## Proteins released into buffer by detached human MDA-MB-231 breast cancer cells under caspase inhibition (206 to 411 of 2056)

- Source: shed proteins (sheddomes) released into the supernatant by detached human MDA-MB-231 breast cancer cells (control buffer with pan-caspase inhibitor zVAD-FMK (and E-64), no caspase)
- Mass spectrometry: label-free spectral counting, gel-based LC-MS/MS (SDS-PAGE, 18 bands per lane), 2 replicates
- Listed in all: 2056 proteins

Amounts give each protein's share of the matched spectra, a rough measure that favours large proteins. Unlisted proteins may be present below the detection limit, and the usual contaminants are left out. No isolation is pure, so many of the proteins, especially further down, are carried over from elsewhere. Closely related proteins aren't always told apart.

rank,gene,name,abundance (ppm),annotated_in
206,EIF5A/EIF5AL1/EIF5A2,Eukaryotic translation initiation factor 5A-1,940,cytoplasm and nucleus
207,HDLBP,Vigilin,930,cytoplasm and nucleus
208,NCAPG,Condensin complex subunit 3,930,nucleus and cytoplasm
209,APEX1,DNA repair nuclease/redox regulator APEX1,920,nucleus and nucleolus
210,CKB,Creatine kinase B-type,920,cytoplasm and cytosol
211,PSMD7,26S proteasome non-ATPase regulatory subunit 7,920,
212,PSMB2,Proteasome subunit beta type-2,920,cytoplasm and nucleus
213,RPS3,Small ribosomal subunit protein uS3,920,cytoplasm and nucleus
214,ROCK2,Rho-associated protein kinase 2,910,cytoplasm and cell membrane
215,DNM1L,Dynamin-1-like protein,910,cytoplasm and cytosol
216,SERPINB6,Serpin B6,910,cytoplasm
217,DHX9,ATP-dependent RNA helicase A,910,nucleus and nucleoplasm
218,CNDP2,Cytosolic non-specific dipeptidase,910,cytoplasm
219,PSMD11,26S proteasome non-ATPase regulatory subunit 11,910,nucleus and cytoplasm
220,CNN3,Calponin-3,900,
221,GMPS,GMP synthase [glutamine-hydrolyzing],900,cytoplasm and cytosol
222,PSMD3,26S proteasome non-ATPase regulatory subunit 3,890,
223,FKBP4,Peptidyl-prolyl cis-trans isomerase FKBP4,890,cytoplasm and cytosol
224,CAPG,Macrophage-capping protein,890,nucleus and cytoplasm
225,NANS,N-acetylneuraminate-9-phosphate synthase,890,
226,CLIP1,CAP-Gly domain-containing linker protein 1,890,cytoplasm and cytoskeleton
227,CAPZA1,F-actin-capping protein subunit alpha-1,890,cytoplasm and cytoskeleton
228,CPNE1,Copine-1,880,nucleus and cytoplasm
229,NUDCD1,NudC domain-containing protein 1,880,cytoplasm and nucleus
230,CTPS1,CTP synthase 1,880,cytoplasm and cytosol
231,CYFIP1,Cytoplasmic FMR1-interacting protein 1,880,cytoplasm and perinuclear region
232,ACTR1A,Alpha-centractin,880,cytoplasm and cytoskeleton
233,HMGB1/HMGB1P1,High mobility group protein B1,870,nucleus and chromosome
234,ARHGDIA,Rho GDP-dissociation inhibitor 1,870,cytoplasm
235,GOT1,"Aspartate aminotransferase, cytoplasmic",870,cytoplasm
236,ACO1,Cytoplasmic aconitate hydratase,870,cytoplasm and cytosol
237,CCT3,T-complex protein 1 subunit gamma,870,cytoplasm
238,YWHAB,14-3-3 protein beta/alpha,870,cytoplasm and melanosome
239,PSMD13,26S proteasome non-ATPase regulatory subunit 13,860,
240,EIF3M,Eukaryotic translation initiation factor 3 subunit M,860,cytoplasm
241,SERPINB1,Leukocyte elastase inhibitor,860,secreted and cytoplasm
242,TPP2,Tripeptidyl-peptidase 2,850,cytoplasm and nucleus
243,KARS1,Lysine--tRNA ligase,850,cytoplasm and cytosol
244,TXNRD1,"Thioredoxin reductase 1, cytoplasmic",840,cytoplasm and nucleus
245,EIF3F,Eukaryotic translation initiation factor 3 subunit F,840,cytoplasm
246,GLO1,Lactoylglutathione lyase,830,
247,ACOT7,Cytosolic acyl coenzyme A thioester hydrolase,830,cytoplasm and cytosol
248,HERC4,Probable E3 ubiquitin-protein ligase HERC4,830,cytoplasm and cytosol
249,XPOT,Exportin-T,820,nucleus and cytoplasm
250,OLA1,Obg-like ATPase 1,820,cytoplasm and nucleus
251,NAP1L1,Nucleosome assembly protein 1-like 1,820,nucleus and melanosome
252,TCP1,T-complex protein 1 subunit alpha,810,cytoplasm and cytosol
253,NCBP1,Nuclear cap-binding protein subunit 1,810,nucleus and cytoplasm
254,NASP,Nuclear autoantigenic sperm protein,810,cytoplasm and nucleus
255,PRMT5,Protein arginine N-methyltransferase 5,810,cytoplasm and nucleus
256,SSRP1,FACT complex subunit SSRP1,810,nucleus and nucleolus
257,ABCE1,ATP-binding cassette sub-family E member 1,810,cytoplasm and mitochondrion
258,TWF2,Twinfilin-2,800,cytoplasm and cytoskeleton
259,PARK7,Parkinson disease protein 7,800,cell membrane and cytoplasm
260,ILF3,Interleukin enhancer-binding factor 3,800,nucleus and nucleolus
261,PGM1,Phosphoglucomutase-1,800,cytoplasm
262,RPL17,Large ribosomal subunit protein uL22,790,cytoplasm
263,USO1,General vesicular transport factor p115,790,cytoplasm and cytosol
264,PA2G4,Proliferation-associated protein 2G4,790,cytoplasm and nucleus
265,NME1,Nucleoside diphosphate kinase A,790,cytoplasm and nucleus
266,GBE1,"1,4-alpha-glucan-branching enzyme",790,
267,RPL10A,Large ribosomal subunit protein uL1,790,cytoplasm
268,KPNA2,Importin subunit alpha-1,780,cytoplasm and nucleus
269,AGL,Glycogen debranching enzyme,780,cytoplasm
270,PNP,Purine nucleoside phosphorylase,780,cytoplasm
271,USP5,Ubiquitin carboxyl-terminal hydrolase 5,780,cytoplasm and stress granule
272,NSUN2,RNA cytosine C(5)-methyltransferase NSUN2,780,nucleus and nucleolus
273,SRM,Spermidine synthase,780,
274,CORO1C,Coronin-1C,780,cell membrane and cell projection
275,USP14,Ubiquitin carboxyl-terminal hydrolase 14,780,cytoplasm and cell membrane
276,PTPN11,Tyrosine-protein phosphatase non-receptor type 11,780,cytoplasm and nucleus
277,DNMT1,DNA (cytosine-5)-methyltransferase 1,780,nucleus
278,GBF1,Golgi-specific brefeldin A-resistance guanine nucleotide exchange factor 1,770,Golgi and endoplasmic reticulum
279,EIF2S1,Eukaryotic translation initiation factor 2 subunit 1,770,cytoplasm and stress granule
280,PSMC2,26S proteasome regulatory subunit 7,760,cytoplasm
281,SYNCRIP,Heterogeneous nuclear ribonucleoprotein Q,760,cytoplasm and microsome
282,SF3B3,Splicing factor 3B subunit 3,760,nucleus
283,PSMB3,Proteasome subunit beta type-3,760,cytoplasm and nucleus
284,G6PD,Glucose-6-phosphate 1-dehydrogenase,750,cytoplasm and cytosol
285,CTNNA1,Catenin alpha-1,750,cytoplasm and cytoskeleton
286,VAT1,Synaptic vesicle membrane protein VAT-1 homolog,750,cytoplasm and mitochondrion
287,CBR1,Carbonyl reductase [NADPH] 1,750,cytoplasm
288,TBCD,Tubulin-specific chaperone D,740,cell junction and tight junction
289,CUL2,Cullin-2,740,nucleus
290,GEMIN5,Gem-associated protein 5,740,nucleus and nucleoplasm
291,EHD2,EH domain-containing protein 2,730,cell membrane and membrane
292,MAT2B,Methionine adenosyltransferase 2 subunit beta,730,
293,SEPTIN2,Septin-2,730,cytoplasm and cytoskeleton
294,HNRNPF,Heterogeneous nuclear ribonucleoprotein F,730,nucleus and nucleoplasm
295,IPO9,Importin-9,730,cytoplasm and nucleus
296,GSTP1,Glutathione S-transferase P,730,cytoplasm and mitochondrion
297,SUPT5H,Transcription elongation factor SPT5,720,nucleus
298,PSMC1,26S proteasome regulatory subunit 4,720,cytoplasm and nucleus
299,CLUH,Clustered mitochondria protein homolog,720,cytoplasm and cytoplasmic granule
300,CD2AP,CD2-associated protein,720,cytoplasm and cytoskeleton
301,DDX5,Probable ATP-dependent RNA helicase DDX5,720,nucleus and nucleolus
302,BIRC6,Dual E2 ubiquitin-conjugating enzyme/E3 ubiquitin-protein ligase BIRC6,710,Golgi and endosome
303,EIF3E,Eukaryotic translation initiation factor 3 subunit E,710,cytoplasm and nucleus
304,RPS2,Small ribosomal subunit protein uS5,710,cytoplasm and nucleus
305,RPS3A,Small ribosomal subunit protein eS1,710,cytoplasm and nucleus
306,CAST,Calpastatin,710,
307,RAB11B,Ras-related protein Rab-11B,700,recycling endosome membrane and cytoplasmic vesicle
308,PSMB4,Proteasome subunit beta type-4,700,cytoplasm and nucleus
309,SEC23A,Protein transport protein Sec23A,700,cytoplasmic vesicle and copii-coated vesicle membrane
310,GSPT1,Eukaryotic peptide chain release factor GTP-binding subunit ERF3A,700,
311,BAG6,Large proline-rich protein BAG6,700,cytoplasm and cytosol
312,PSME4,Proteasome activator complex subunit 4,700,cytoplasm and cytosol
313,MAP1S,Microtubule-associated protein 1S,700,nucleus and cytoplasm
314,PSME1,Proteasome activator complex subunit 1,700,
315,SEC31A,Protein transport protein Sec31A,690,cytoplasm and cytoplasmic vesicle
316,CYRIB,CYFIP-related Rac1 interactor B,690,membrane and mitochondrion
317,HNRNPH1,Heterogeneous nuclear ribonucleoprotein H,690,nucleus and nucleoplasm
318,MYH10,Myosin-10,690,cell projection and lamellipodium
319,CAPNS1,Calpain small subunit 1,680,cytoplasm and cell membrane
320,PSMC6,26S proteasome regulatory subunit 10B,680,cytoplasm and nucleus
321,RPL9,Large ribosomal subunit protein uL6,680,cytoplasm
322,PAFAH1B3,Platelet-activating factor acetylhydrolase IB subunit alpha1,680,cytoplasm
323,NCKAP1,Nck-associated protein 1,680,cell membrane and cell projection
324,PSMB5,Proteasome subunit beta type-5,670,cytoplasm and nucleus
325,UBE2O,(E3-independent) E2 ubiquitin-conjugating enzyme,670,cytoplasm and nucleus
326,PSAT1,Phosphoserine aminotransferase,670,
327,CKAP5,Cytoskeleton-associated protein 5,670,cytoplasm and cytoskeleton
328,EIF6,Eukaryotic translation initiation factor 6,670,cytoplasm and nucleus
329,FSCN1,Fascin,670,cytoplasm and cytosol
330,PSMA7,Proteasome subunit alpha type-7,660,cytoplasm and nucleus
331,EIF3K,Eukaryotic translation initiation factor 3 subunit K,660,nucleus and cytoplasm
332,SUPT6H,Transcription elongation factor SPT6,660,nucleus
333,NARS1,"Asparagine--tRNA ligase, cytoplasmic",660,cytoplasm
334,APRT,Adenine phosphoribosyltransferase,660,cytoplasm
335,SLK,STE20-like serine/threonine-protein kinase,660,cytoplasm
336,CHORDC1,Cysteine and histidine-rich domain-containing protein 1,660,
337,SET/SETSIP,Protein SET,660,cytoplasm and cytosol
338,TOMM34,Mitochondrial import receptor subunit TOM34,650,cytoplasm and mitochondrion
339,MYOF,Myoferlin,650,cell membrane and nucleus
340,PSME2,Proteasome activator complex subunit 2,650,
341,GSN,Gelsolin,650,cytoplasm and cytoskeleton
342,MAT2A,S-adenosylmethionine synthase isoform type-2,650,
343,RPS4X,"Small ribosomal subunit protein eS4, X isoform",650,cytoplasm and nucleus
344,EIF3D,Eukaryotic translation initiation factor 3 subunit D,650,cytoplasm
345,HSPA4L,Heat shock 70 kDa protein 4L,650,cytoplasm and nucleus
346,HARS1,"Histidine--tRNA ligase, cytoplasmic",640,cytoplasm
347,PSMB1,Proteasome subunit beta type-1,640,cytoplasm and nucleus
348,RACK1,Small ribosomal subunit protein RACK1,640,cell membrane and cytoplasm
349,ETF1,Eukaryotic peptide chain release factor subunit 1,640,cytoplasm
350,EIF3H,Eukaryotic translation initiation factor 3 subunit H,630,cytoplasm
351,UNC13D,Protein unc-13 homolog D,630,cytoplasm and membrane
352,RAC1,Ras-related C3 botulinum toxin substrate 1,630,cell membrane and melanosome
353,PREP,Prolyl endopeptidase,630,cytoplasm
354,PSMA1,Proteasome subunit alpha type-1,630,cytoplasm and nucleus
355,PCBP2,Poly(rC)-binding protein 2,630,nucleus and cytoplasm
356,DARS1,"Aspartate--tRNA ligase, cytoplasmic",630,cytoplasm and cytosol
357,DYNC1I2,Cytoplasmic dynein 1 intermediate chain 2,620,cytoplasm and cytoskeleton
358,SFN,14-3-3 protein sigma,620,cytoplasm and nucleus
359,AP3D1,AP-3 complex subunit delta-1,620,cytoplasm and Golgi
360,ADK,Adenosine kinase,620,nucleus and cytoplasm
361,RAB1A,Ras-related protein Rab-1A,610,Golgi and endoplasmic reticulum
362,CMPK1,UMP-CMP kinase,610,nucleus and cytoplasm
363,PCMT1,Protein-L-isoaspartate(D-aspartate) O-methyltransferase,610,cytoplasm and cytosol
364,HPRT1,Hypoxanthine-guanine phosphoribosyltransferase,610,cytoplasm
365,ARCN1,Coatomer subunit delta,610,cytoplasm and Golgi
366,SMS,Spermine synthase,600,
367,FERMT2,Fermitin family homolog 2,600,cytoplasm and cell cortex
368,ADSS2,Adenylosuccinate synthetase isozyme 2,600,cytoplasm and mitochondrion
369,HNRNPD,Heterogeneous nuclear ribonucleoprotein D0,600,nucleus and cytoplasm
370,SF3B1,Splicing factor 3B subunit 1,600,nucleus
371,PLIN3,Perilipin-3,590,lipid droplet and endosome membrane
372,ARHGAP1,Rho GTPase-activating protein 1,590,cytoplasm
373,CTSD,Cathepsin D,590,lysosome and melanosome
374,CAPN1,Calpain-1 catalytic subunit,590,cytoplasm and cell membrane
375,MAPRE1,Microtubule-associated protein RP/EB family member 1,590,cytoplasm and cytoskeleton
376,SMC2,Structural maintenance of chromosomes protein 2,590,nucleus and cytoplasm
377,ACAT2,"Acetyl-CoA acetyltransferase, cytosolic",590,cytoplasm and cytosol
378,G3BP1,Ras GTPase-activating protein-binding protein 1,590,cytoplasm and cytosol
379,YARS1,"Tyrosine--tRNA ligase, cytoplasmic",590,cytoplasm and nucleus
380,GANAB,Neutral alpha-glucosidase AB,590,endoplasmic reticulum and Golgi
381,XPO7,Exportin-7,590,cytoplasm and nucleus
382,ILF2,Interleukin enhancer-binding factor 2,590,nucleus and nucleolus
383,IPO11,Importin-11,590,cytoplasm and nucleus
384,KNTC1,Kinetochore-associated protein 1,590,cytoplasm and nucleus
385,RPA1,Replication protein A 70 kDa DNA-binding subunit,580,nucleus and pml body
386,PGM2,Phosphopentomutase,580,cytoplasm and cytosol
387,CAVIN1,Caveolae-associated protein 1,580,membrane and caveola
388,CDC42,Cell division control protein 42 homolog,580,cell membrane and cytoplasm
389,ARPC4,Actin-related protein 2/3 complex subunit 4,580,cytoplasm and cytoskeleton
390,FDPS,Farnesyl pyrophosphate synthase,580,cytoplasm
391,USP47,Ubiquitin carboxyl-terminal hydrolase 47,580,cytoplasm
392,GRHPR,Glyoxylate reductase/hydroxypyruvate reductase,580,
393,RPL3,Large ribosomal subunit protein uL3,570,nucleus and nucleolus
394,PSMD12,26S proteasome non-ATPase regulatory subunit 12,570,
395,RAB3GAP2,Rab3 GTPase-activating protein non-catalytic subunit,570,cytoplasm and endoplasmic reticulum
396,AHSA1,Activator of 90 kDa heat shock protein ATPase homolog 1,560,cytoplasm and cytosol
397,ARAP1,"Arf-GAP with Rho-GAP domain, ANK repeat and PH domain-containing protein 1",560,cytoplasm and Golgi
398,MDH1,"Malate dehydrogenase, cytoplasmic",560,cytoplasm and cytosol
399,STK10,Serine/threonine-protein kinase 10,560,cell membrane
400,YWHAQ,14-3-3 protein theta,560,cytoplasm
401,RASA1,Ras GTPase-activating protein 1,560,cytoplasm
402,TALDO1,Transaldolase,560,nucleus and cytoplasm
403,TXN,Thioredoxin,560,nucleus and cytoplasm
404,PGLS,6-phosphogluconolactonase,560,cytoplasm
405,CORO1B,Coronin-1B,560,cytoplasm and cytoskeleton
406,PAPSS1,Bifunctional 3'-phosphoadenosine 5'-phosphosulfate synthase 1,560,
407,SEPTIN7,Septin-7,550,cytoplasm and chromosome
408,UGP2,UTP--glucose-1-phosphate uridylyltransferase,550,cytoplasm
409,RNPEP,Aminopeptidase B,550,secreted
410,ARHGDIB,Rho GDP-dissociation inhibitor 2,550,cytoplasm and cytosol
411,LAP3,Cytosol aminopeptidase,550,cytoplasm